## GLYMA_15G052400 Chlorophyll a-b binding protein, chloroplastic in Glycine max

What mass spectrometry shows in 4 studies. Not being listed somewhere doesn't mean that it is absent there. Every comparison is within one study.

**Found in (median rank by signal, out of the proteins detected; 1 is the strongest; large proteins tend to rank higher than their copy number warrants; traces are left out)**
  leaf; no. 110 of 1800 (3 studies, 82 to 120)
  leaf (Glycine max with Tetranychus urticae); no. 78 of 840 (1 study)
  root; no. 2900 of 5500 (1 study)